## nusA (Transcription termination/antitermination protein NusA) in Bacteroides thetaiotaomicron [Q8A2A2]

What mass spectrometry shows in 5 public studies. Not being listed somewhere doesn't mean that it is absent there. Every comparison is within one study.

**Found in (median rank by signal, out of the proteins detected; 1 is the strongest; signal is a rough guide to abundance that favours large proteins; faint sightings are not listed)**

- cultured cells | #250 of 1900 (4 studies, 150 to 290)
- cultured cells (Bacteroides thetaiotaomicron with Agathobacter rectalis) | #280 of 2000 (1 study)

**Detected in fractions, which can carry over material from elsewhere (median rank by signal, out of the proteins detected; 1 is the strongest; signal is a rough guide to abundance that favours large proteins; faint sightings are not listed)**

- cultured cells, membranes | #650 of 3200 (1 study)

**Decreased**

- egg-white protein vs glucose as sole carbon source, in Bacteroides thetaiotaomicron VPI-5482 cultures in minimal medium: 2.4× (n=3)
- mucin vs glucose as sole carbon source, in Bacteroides thetaiotaomicron VPI-5482 cultures in minimal medium: 2.4× (n=3)
- soy protein vs glucose as sole carbon source, in Bacteroides thetaiotaomicron VPI-5482 cultures in minimal medium: 2.3× (n=3)